## Macaca mulatta MOGS – Mannosyl-oligosaccharide glucosidase [H9F4V1]

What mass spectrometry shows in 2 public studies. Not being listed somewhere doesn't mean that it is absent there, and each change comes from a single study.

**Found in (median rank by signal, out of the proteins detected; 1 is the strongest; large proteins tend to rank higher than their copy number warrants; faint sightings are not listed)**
* seminal plasma  no. 540 of 1600 (1 study)
* liver  no. 1100 of 4900 (1 study)
* pituitary gland  no. 1600 of 7200 (1 study)
* adrenal gland  no. 1800 of 7100 (1 study)
* kidney  no. 2100 of 5900 (1 study)